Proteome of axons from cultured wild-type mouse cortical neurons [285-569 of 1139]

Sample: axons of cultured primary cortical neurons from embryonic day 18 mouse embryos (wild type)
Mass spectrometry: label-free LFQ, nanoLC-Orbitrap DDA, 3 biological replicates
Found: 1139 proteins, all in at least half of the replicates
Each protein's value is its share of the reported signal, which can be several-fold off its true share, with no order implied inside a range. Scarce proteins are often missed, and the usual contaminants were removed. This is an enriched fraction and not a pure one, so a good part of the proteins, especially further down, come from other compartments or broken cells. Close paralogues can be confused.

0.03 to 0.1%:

| symbol | protein name | usual location |
| --- | --- | --- |
| Actn4 | Alpha-actinin-4 | nucleus and cytoplasm |
| Actr2 | Actin-related protein 2 | cytoplasm and cytoskeleton |
| Adh5 | Alcohol dehydrogenase class-3 | cytoplasm |
| Akr1a1 | Aldo-keto reductase family 1 member A1 | cytoplasm and cytosol |
| Alcam | CD166 antigen | cell membrane and cell projection |
| Aldh1l1 | Cytosolic 10-formyltetrahydrofolate dehydrogenase | cytoplasm and cytosol |
| Ap2m1 | AP-2 complex subunit mu | cell membrane and membrane |
| Apoe | Apolipoprotein E | secreted and extracellular space |
| Arpc3 | Actin-related protein 2/3 complex subunit 3 | cytoplasm and cytoskeleton |
| Atp1a1 | Sodium/potassium-transporting ATPase subunit alpha-1 | cell membrane and basolateral cell membrane |
| Atp5f1d | ATP synthase F(1) complex subunit delta, mitochondrial | mitochondrion |
| Atp5me | ATP synthase F(0) complex subunit e, mitochondrial | mitochondrion |
| Atp5mf | ATP synthase F(0) complex subunit f, mitochondrial | mitochondrion |
| Atp6v1d | V-type proton ATPase subunit D | membrane and cytoplasmic vesicle |
| Atp6v1f | V-type proton ATPase subunit F | cytoplasmic vesicle and secretory vesicle |
| Banf1 | Barrier-to-autointegration factor | nucleus and chromosome |
| Cadps | Calcium-dependent secretion activator 1 | synapse and cytoplasmic vesicle |
| Cap1 | Adenylyl cyclase-associated protein 1 | cell membrane |
| Capza2 | F-actin-capping protein subunit alpha-2 |  |
| Cbr1 | Carbonyl reductase [NADPH] 1 | cytoplasm |
| Cdc42 | Cell division control protein 42 homolog | cell membrane and midbody |
| Ckmt1 | Creatine kinase U-type, mitochondrial | mitochondrion |
| Cltb | Clathrin light chain B | cytoplasmic vesicle membrane and membrane |
| Cmpk1 | UMP-CMP kinase | nucleus and cytoplasm |
| Cnrip1 | CB1 cannabinoid receptor-interacting protein 1 |  |
| Cotl1 | Coactosin-like protein | cytoplasm and cytoskeleton |
| Cox5b | Cytochrome c oxidase subunit 5B, mitochondrial | mitochondrion |
| Cox6b1 | Cytochrome c oxidase subunit 6B1 | mitochondrion |
| Cox6c | Cytochrome c oxidase subunit 6C | mitochondrion |
| Csnk2a1 | Casein kinase II subunit alpha | nucleus |
| Dctn1 | Dynactin subunit 1 | cytoplasm and cytoskeleton |
| Dnajc5 | DnaJ homolog subfamily C member 5 | cytoplasm and cytosol |
| Eef1g | Elongation factor 1-gamma |  |
| Epb41l1 | Band 4.1-like protein 1 | cytoplasm and cytoskeleton |
| Fdps | Farnesyl pyrophosphate synthase | cytoplasm |
| Gnai2 | Guanine nucleotide-binding protein G(i) subunit alpha-2 | cytoplasm and cytoskeleton |
| Gpc2 | Glypican-2 | cell membrane and secreted |
| Gprin1 | G protein-regulated inducer of neurite outgrowth 1 | cell membrane and cell projection |
| Hsph1 | Heat shock protein 105 kDa | cytoplasm and nucleus |
| Idh3g | Isocitrate dehydrogenase [NAD] subunit gamma 1, mitochondrial | mitochondrion |
| Kpnb1 | Importin subunit beta-1 | cytoplasm and nucleus |
| Map1lc3a | Microtubule-associated protein 1 light chain 3 alpha | endomembrane system and cytoplasmic vesicle |
| Mapk1 | Mitogen-activated protein kinase 1 | cytoplasm and cytoskeleton |
| Me1 | NADP-dependent malic enzyme | cytoplasm |
| Mtch2 | Mitochondrial carrier homolog 2 | mitochondrion |
| Myl6 | Myosin light polypeptide 6 |  |
| Myo5a | Unconventional myosin-Va |  |
| Napb | Beta-soluble NSF attachment protein | membrane |
| Ncald | Neurocalcin-delta |  |
| Ndufa13 | NADH dehydrogenase [ubiquinone] 1 alpha subcomplex subunit 13 | mitochondrion and nucleus |
| Ndufa8 | NADH dehydrogenase [ubiquinone] 1 alpha subcomplex subunit 8 | mitochondrion |
| Ndufs2 | NADH dehydrogenase [ubiquinone] iron-sulfur protein 2, mitochondrial | mitochondrion |
| Ndufs6 | NADH dehydrogenase [ubiquinone] iron-sulfur protein 6, mitochondrial | mitochondrion |
| Ndufv1 | NADH dehydrogenase [ubiquinone] flavoprotein 1, mitochondrial | mitochondrion |
| Ndufv2 | NADH dehydrogenase [ubiquinone] flavoprotein 2, mitochondrial | mitochondrion |
| Nme1 | Nucleoside diphosphate kinase A | cytoplasm and nucleus |
| Ogdh | 2-oxoglutarate dehydrogenase complex component E1 | mitochondrion and nucleus |
| Pafah1b2 | Platelet-activating factor acetylhydrolase IB subunit alpha2 | cytoplasm |
| Palm | Paralemmin-1 | cell membrane and cell projection |
| Pfn2 | Profilin-2 | cytoplasm and cytoskeleton |
| Pgrmc1 | Membrane-associated progesterone receptor component 1 | microsome membrane and endoplasmic reticulum |
| Phgdh | D-3-phosphoglycerate dehydrogenase |  |
| Plxna4 | Plexin-A4 | cell membrane |
| Ppid | Peptidyl-prolyl cis-trans isomerase D | cytoplasm and nucleus |
| Ppp3r1 | Calcineurin subunit B type 1 | cytoplasm and cytosol |
| Prep | Prolyl endopeptidase | cytoplasm |
| Psma1 | Proteasome subunit alpha type-1 | cytoplasm and nucleus |
| Psmb1 | Proteasome subunit beta type-1 | cytoplasm and nucleus |
| Psmb5 | Proteasome subunit beta type-5 | cytoplasm and nucleus |
| Psmd11 | 26S proteasome non-ATPase regulatory subunit 11 |  |
| Ran | GTP-binding nuclear protein Ran | nucleus and cytoplasm |
| Rap1b | Ras-related protein Rap-1b | cell membrane and cytoplasm |
| Rhoa/Rhoc | Transforming protein RhoA | cell membrane and cytoplasm |
| Rpn1 | Dolichyl-diphosphooligosaccharide--protein glycosyltransferase subunit 1 | endoplasmic reticulum |
| Sdhb | Succinate dehydrogenase [ubiquinone] iron-sulfur subunit, mitochondrial | mitochondrion |
| Shmt2 | Serine hydroxymethyltransferase, mitochondrial | mitochondrion and cytoplasm |
| Slc25a11 | Mitochondrial 2-oxoglutarate/malate carrier protein | mitochondrion |
| Slc25a22 | Mitochondrial glutamate carrier 1 | mitochondrion |
| Sncb | Beta-synuclein | cytoplasm |
| Spock2 | Testican-2 | secreted and extracellular space |
| Sv2a | Synaptic vesicle glycoprotein 2A | presynapse and cytoplasmic vesicle |
| Syn2 | Synapsin-2 | synapse |
| Tagln3 | Transgelin-3 |  |
| Tfrc | Transferrin receptor protein 1 | cell membrane and melanosome |
| Tpt1 | Translationally-controlled tumor protein | cytoplasm |
| Tubb2a | Tubulin beta-2A chain | cytoplasm and cytoskeleton |
| Tufm | Elongation factor Tu, mitochondrial | mitochondrion |
| Uqcrb | Cytochrome b-c1 complex subunit 7 | mitochondrion |
| Uqcrq | Cytochrome b-c1 complex subunit 8 | mitochondrion |
| Vapa | Vesicle-associated membrane protein-associated protein A | endoplasmic reticulum and cell membrane |
| Vat1 | Synaptic vesicle membrane protein VAT-1 homolog | cytoplasm and mitochondrion |
| Vgf | Neurosecretory protein VGF | secreted and cytoplasmic vesicle |

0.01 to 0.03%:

| symbol | protein | usual location |
| --- | --- | --- |
| Acaa1a/Acaa1b | 3-ketoacyl-CoA thiolase A, peroxisomal | peroxisome |
| Acadl | Long-chain specific acyl-CoA dehydrogenase, mitochondrial | mitochondrion |
| Add1 | Alpha-adducin | cytoplasm and cytoskeleton |
| Agrn | Agrin | synapse and cell membrane |
| Ahcy | Adenosylhomocysteinase | cytoplasm and melanosome |
| Ak1 | Adenylate kinase isoenzyme 1 | cytoplasm |
| Akr1b1 | Aldo-keto reductase family 1 member B1 | cytoplasm |
| Aldh1l2 | Mitochondrial 10-formyltetrahydrofolate dehydrogenase | mitochondrion |
| Aldh2 | Aldehyde dehydrogenase, mitochondrial | mitochondrion |
| Aldh5a1 | Succinate-semialdehyde dehydrogenase, mitochondrial | mitochondrion |
| Anxa6 | Annexin A6 | cytoplasm and melanosome |
| Ap2s1 | AP-2 complex subunit sigma | cell membrane and membrane |
| Arf4 | ADP-ribosylation factor 4 | Golgi and membrane |
| Arl3 | ADP-ribosylation factor-like protein 3 | Golgi and cytoplasm |
| Arpc1a | Actin-related protein 2/3 complex subunit 1A | cytoplasm and cytoskeleton |
| Arpc5 | Actin-related protein 2/3 complex subunit 5 | cytoplasm and cytoskeleton |
| Atic | Bifunctional purine biosynthesis protein ATIC | cytoplasm and cytosol |
| Atp1a2 | Sodium/potassium-transporting ATPase subunit alpha-2 | membrane and cell membrane |
| Atp5if1 | ATPase inhibitor, mitochondrial | mitochondrion |
| Atp6v1h | V-type proton ATPase subunit H | cytoplasmic vesicle and clathrin-coated vesicle membrane |
| Bin1 | Myc box-dependent-interacting protein 1 | nucleus and cytoplasm |
| Blmh | Bleomycin hydrolase | cytoplasm and cytoplasmic granule |
| Cacna2d1 | Voltage-dependent calcium channel subunit alpha-2/delta-1 | membrane and cell membrane |
| Cadm3 | Cell adhesion molecule 3 | cell membrane and cell junction |
| Camkv | CaM kinase-like vesicle-associated protein | cell membrane and cytoplasmic vesicle membrane |
| Capzb | F-actin-capping protein subunit beta |  |
| Cask | Peripheral plasma membrane protein CASK | nucleus and cytoplasm |
| Casp3 | Caspase-3 | cytoplasm |
| Cdh13 | Cadherin-13 | cell membrane and cytoplasm |
| Ckm | Creatine kinase M-type | cytoplasm |
| Clta | Clathrin light chain A | cytoplasmic vesicle membrane and membrane |
| Coro1a | Coronin-1A | cytoplasm and cytoskeleton |
| Coro1c | Coronin-1C | cell membrane and cell projection |
| Cox6a1 | Cytochrome c oxidase subunit 6A1, mitochondrial | mitochondrion |
| Cox7a2 | Cytochrome c oxidase subunit 7A2, mitochondrial | mitochondrion |
| Cpe | Carboxypeptidase E | cytoplasmic vesicle and secretory vesicle |
| Ctbp1 | C-terminal-binding protein 1 | cytoplasm and nucleus |
| Ctnna2 | Catenin alpha-2 | cell membrane and cytoplasm |
| Ctnnb1 | Catenin beta-1 | cytoplasm and nucleus |
| Cyb5a | Cytochrome b5 | endoplasmic reticulum and microsome membrane |
| Cyb5r3 | NADH-cytochrome b5 reductase 3 | endoplasmic reticulum and mitochondrion |
| Ddah2 | Putative hydrolase DDAH2 | cytoplasm and mitochondrion |
| Ddx39b | Spliceosome RNA helicase Ddx39b | nucleus and cytoplasm |
| Dnpep | Aspartyl aminopeptidase | cytoplasm |
| Dpp6 | A-type potassium channel modulatory protein DPP6 | cell membrane |
| Dync1i2 | Cytoplasmic dynein 1 intermediate chain 2 | cytoplasm and cytoskeleton |
| Dync1li1 | Cytoplasmic dynein 1 light intermediate chain 1 | cytoplasm and chromosome |
| Dynlrb1 | Dynein light chain roadblock-type 1 | cytoplasm and cytoskeleton |
| Echs1 | Enoyl-CoA hydratase, mitochondrial | mitochondrion |
| Edil3 | EGF-like repeat and discoidin I-like domain-containing protein 3 | secreted |
| Elob | Elongin-B | nucleus |
| Epb41l3 | Band 4.1-like protein 3 | cytoplasm and cytoskeleton |
| Esd | S-formylglutathione hydrolase | cytoplasm and cytoplasmic vesicle |
| Etfa | Electron transfer flavoprotein subunit alpha, mitochondrial | mitochondrion |
| Etfb | Electron transfer flavoprotein subunit beta | mitochondrion |
| Fkbp2 | Peptidyl-prolyl cis-trans isomerase FKBP2 | endoplasmic reticulum |
| Fkbp4 | Peptidyl-prolyl cis-trans isomerase FKBP4 | cytoplasm and cytosol |
| Ftl1 | Ferritin light chain 1 | cytoplasm and cytoplasmic vesicle |
| Ganab | Neutral alpha-glucosidase AB | endoplasmic reticulum and Golgi |
| Gatd3 | Glutamine amidotransferase-like class 1 domain-containing protein 3, mitochondrial | mitochondrion |
| Ggt7 | Glutathione hydrolase 7 | membrane |
| Glrx3 | Glutaredoxin-3 | cytoplasm and cytosol |
| Gls | Glutaminase kidney isoform, mitochondrial | mitochondrion and cytoplasm |
| Glul | Glutamine synthetase | cytoplasm and cytosol |
| Gmfb | Glia maturation factor beta |  |
| Gna11 | Guanine nucleotide-binding protein subunit alpha-11 | cell membrane and cytoplasm |
| Gnai1 | Guanine nucleotide-binding protein G(i) subunit alpha-1 | nucleus and cytoplasm |
| Gnas | Guanine nucleotide-binding protein G(s) subunit alpha isoforms XLas | cell membrane and apical cell membrane |
| Gpd2 | Glycerol-3-phosphate dehydrogenase, mitochondrial | mitochondrion |
| Gpm6b | Neuronal membrane glycoprotein M6-b | membrane and cell membrane |
| Grpel1 | GrpE protein homolog 1, mitochondrial | mitochondrion |
| Gsk3b | Glycogen synthase kinase-3 beta | cytoplasm and nucleus |
| Gsto1 | Glutathione S-transferase omega-1 | cytoplasm and cytosol |
| H1-2 | Histone H1.2 | nucleus and chromosome |
| Hmgcs1 | Hydroxymethylglutaryl-CoA synthase, cytoplasmic | cytoplasm |
| Hnrnpd | Heterogeneous nuclear ribonucleoprotein D0 | nucleus and cytoplasm |
| Hnrnph1 | Heterogeneous nuclear ribonucleoprotein H | nucleus and nucleoplasm |
| Hnrnpu | Heterogeneous nuclear ribonucleoprotein U | nucleus and chromosome |
| Hprt1 | Hypoxanthine-guanine phosphoribosyltransferase | cytoplasm |
| Hsd17b10 | 3-hydroxyacyl-CoA dehydrogenase type-2 | mitochondrion |
| Hsd17b12 | Very-long-chain 3-oxoacyl-CoA reductase | endoplasmic reticulum |
| Hyou1 | Hypoxia up-regulated protein 1 | endoplasmic reticulum |
| Ide | Insulin-degrading enzyme | cytoplasm and cytosol |
| Idh2 | Isocitrate dehydrogenase [NADP], mitochondrial | mitochondrion |
| Igsf8 | Immunoglobulin superfamily member 8 | cell membrane |
| Jpt1 | Jupiter microtubule associated homolog 1 | nucleus and cytoplasm |
| Kif2a | Kinesin-like protein KIF2A | cytoplasm and cytoskeleton |
| Klc1 | Kinesin light chain 1 | cell projection and growth cone |
| Kras | GTPase KRas | cell membrane and endomembrane system |
| Lrp1 | Prolow-density lipoprotein receptor-related protein 1 | cell membrane and membrane |
| Lrpprc | Leucine-rich PPR motif-containing protein, mitochondrial | mitochondrion and nucleus |
| Map6 | Microtubule-associated protein 6 | cytoplasm and cytoskeleton |
| Marcksl1 | MARCKS-related protein | cytoplasm and cytoskeleton |
| Mpst | 3-mercaptopyruvate sulfurtransferase | cytoplasm and mitochondrion |
| Msn | Moesin | cell membrane and cytoplasm |
| Myl12b/Myl9 | Myosin regulatory light chain 12B |  |
| Nap1l1 | Nucleosome assembly protein 1-like 1 | nucleus and cytoplasm |
| Nap1l4 | Nucleosome assembly protein 1-like 4 | nucleus and cytoplasm |
| Napg | Gamma-soluble NSF attachment protein | membrane and Golgi |
| Nars1 | Asparagine--tRNA ligase, cytoplasmic | cytoplasm |
| Ncam2 | Neural cell adhesion molecule 2 | cell membrane |
| Ncan | Neurocan core protein | secreted |
| Ncs1 | Neuronal calcium sensor 1 | Golgi and postsynaptic density |
| Ndufa10 | NADH dehydrogenase [ubiquinone] 1 alpha subcomplex subunit 10, mitochondrial | mitochondrion |
| Ndufa5 | NADH dehydrogenase [ubiquinone] 1 alpha subcomplex subunit 5 | mitochondrion |
| Ndufa9 | NADH dehydrogenase [ubiquinone] 1 alpha subcomplex subunit 9, mitochondrial | mitochondrion |
| Ndufab1 | Acyl carrier protein, mitochondrial | mitochondrion |
| Ndufb10 | NADH dehydrogenase [ubiquinone] 1 beta subcomplex subunit 10 | mitochondrion |
| Ndufb4 | NADH dehydrogenase [ubiquinone] 1 beta subcomplex subunit 4 | mitochondrion |
| Ndufb5 | NADH dehydrogenase [ubiquinone] 1 beta subcomplex subunit 5, mitochondrial | mitochondrion |
| Nefm | Neurofilament medium polypeptide | cytoplasm and cytoskeleton |
| Negr1 | Neuronal growth regulator 1 | cell membrane |
| Neo1 | Neogenin | cell membrane |
| Nln | Neurolysin, mitochondrial | mitochondrion and cytoplasm |
| Nrxn1 | Neurexin-1 | presynaptic cell membrane |
| Nsfl1c | NSFL1 cofactor p47 | nucleus and Golgi |
| Nt5dc3 | 5'-nucleotidase domain-containing protein 3 |  |
| Opa1 | Dynamin-like GTPase OPA1, mitochondrial | mitochondrion |
| Otub1 | Ubiquitin thioesterase OTUB1 | cytoplasm |
| Pabpc1 | Polyadenylate-binding protein 1 | cytoplasm and stress granule |
| Pcbp2 | Poly(rC)-binding protein 2 | nucleus and cytoplasm |
| Pdia6 | Protein disulfide-isomerase A6 | endoplasmic reticulum and cell membrane |
| Pdxp | Chronophin | cytoplasm and cytosol |
| Pea15 | Astrocytic phosphoprotein PEA-15 | cytoplasm |
| Pfkp | ATP-dependent 6-phosphofructokinase, platelet type | cytoplasm |
| Pgd | 6-phosphogluconate dehydrogenase, decarboxylating | cytoplasm |
| Pgls | 6-phosphogluconolactonase | cytoplasm |
| Ppa1 | Inorganic pyrophosphatase | cytoplasm |
| Ppp3cb | Serine/threonine-protein phosphatase 2B catalytic subunit beta isoform | cytoplasm |
| Prkacb | cAMP-dependent protein kinase catalytic subunit beta | cytoplasm and cell membrane |
| Psma2 | Proteasome subunit alpha type-2 | cytoplasm and nucleus |
| Psma3 | Proteasome subunit alpha type-3 | cytoplasm and nucleus |
| Psmb2 | Proteasome subunit beta type-2 | cytoplasm and nucleus |
| Psmb3 | Proteasome subunit beta type-3 | cytoplasm and nucleus |
| Psmb4 | Proteasome subunit beta type-4 | cytoplasm and nucleus |
| Psmb6 | Proteasome subunit beta type-6 | cytoplasm and nucleus |
| Psmc1 | 26S proteasome regulatory subunit 4 | cytoplasm and nucleus |
| Psmc3 | 26S proteasome regulatory subunit 6A | cytoplasm and nucleus |
| Psmc5 | 26S proteasome regulatory subunit 8 | cytoplasm and nucleus |
| Psmc6 | 26S proteasome regulatory subunit 10B | cytoplasm and nucleus |
| Psmd2 | 26S proteasome non-ATPase regulatory subunit 2 |  |
| Psmd3 | 26S proteasome non-ATPase regulatory subunit 3 |  |
| Psmd6 | 26S proteasome non-ATPase regulatory subunit 6 |  |
| Psmd7 | 26S proteasome non-ATPase regulatory subunit 7 |  |
| Ptges3 | Prostaglandin E synthase 3 | cytoplasm |
| Pygb | Glycogen phosphorylase, brain form |  |
| Qdpr | Dihydropteridine reductase |  |
| Rab3c | Ras-related protein Rab-3C | cell membrane |
| Rad23b | UV excision repair protein RAD23 homolog B | nucleus and cytoplasm |
| Rap1gds1 | Rap1 GTPase-GDP dissociation stimulator 1 | cytoplasm and cytosol |
| Rcn2 | Reticulocalbin-2 | endoplasmic reticulum |
| Rhob | Rho-related GTP-binding protein RhoB | late endosome membrane and cell membrane |
| Rplp2 | Large ribosomal subunit protein P2 |  |
| Rps10 | Small ribosomal subunit protein eS10 | cytoplasm and nucleus |
| Rps3 | Small ribosomal subunit protein uS3 | cytoplasm and nucleus |
| Rpsa | Small ribosomal subunit protein uS2 | cell membrane and cytoplasm |
| Rtn3 | Reticulon-3 | endoplasmic reticulum and Golgi |
| Rufy3 | Protein RUFY3 | cytoplasm and endomembrane system |
| Ruvbl1 | RuvB-like 1 | nucleus and nucleoplasm |
| Scamp1 | Secretory carrier-associated membrane protein 1 | Golgi and recycling endosome membrane |
| Sec22b | Vesicle-trafficking protein SEC22b | endoplasmic reticulum and Golgi |
| Septin11 | Septin-11 | cytoplasm and cytoskeleton |
| Septin3 | Neuronal-specific septin-3 | cytoplasm and cytoskeleton |
| Septin5 | Septin-5 | cytoplasm and cytoskeleton |
| Septin7 | Septin-7 | cytoplasm and chromosome |
| Sfpq | Splicing factor, proline- and glutamine-rich | nucleus and cytoplasm |
| Sfxn1 | Sideroflexin-1 | mitochondrion |
| Sh3bgrl3 | SH3 domain-binding glutamic acid-rich-like protein 3 | cytoplasm and cytosol |
| Sh3gl2 | Endophilin-A1 | cytoplasm and membrane |
| Slc1a3 | Excitatory amino acid transporter 1 | cell membrane |
| Slc2a3 | Solute carrier family 2, facilitated glucose transporter member 3 | cell membrane and perikaryon |
| Slc32a1 | Vesicular inhibitory amino acid transporter | cytoplasmic vesicle membrane and presynapse |
| Spock1 | Testican-1 | secreted and extracellular space |
| Srm | Spermidine synthase |  |
| St13 | Hsc70-interacting protein | cytoplasm |
| Stx12 | Syntaxin-12 | endosome membrane and Golgi |
| Sucla2 | Succinate--CoA ligase [ADP-forming] subunit beta, mitochondrial | mitochondrion |
| Suclg1 | Succinate--CoA ligase [ADP/GDP-forming] subunit alpha, mitochondrial | mitochondrion |
| Syncrip | Heterogeneous nuclear ribonucleoprotein Q | nucleus and nucleoplasm |
| Syngr3 | Synaptogyrin-3 | cytoplasmic vesicle and secretory vesicle |
| Taldo1 | Transaldolase | nucleus and cytoplasm |
| Timm9 | Mitochondrial import inner membrane translocase subunit Tim9 | mitochondrion |
| Tmed10 | Transmembrane emp24 domain-containing protein 10 | endoplasmic reticulum and Golgi |
| Tmod2 | Tropomodulin-2 | cytoplasm and cytoskeleton |
| Tomm70 | Mitochondrial import receptor subunit TOM70 | mitochondrion |
| Tuba4a | Tubulin alpha-4A chain | cytoplasm and cytoskeleton |
| Tubb6 | Tubulin beta-6 chain | cytoplasm and cytoskeleton |
| Txn | Thioredoxin | nucleus and cytoplasm |
| Txnrd1 | Thioredoxin reductase 1, cytoplasmic | cytoplasm |
| Ube2l3 | Ubiquitin-conjugating enzyme E2 L3 | nucleus and cytoplasm |
| Uqcr10 | Cytochrome b-c1 complex subunit 9 | mitochondrion |
| Usp5 | Ubiquitin carboxyl-terminal hydrolase 5 | cytoplasm and stress granule |
| Vps29 | Vacuolar protein sorting-associated protein 29 | cytoplasm and membrane |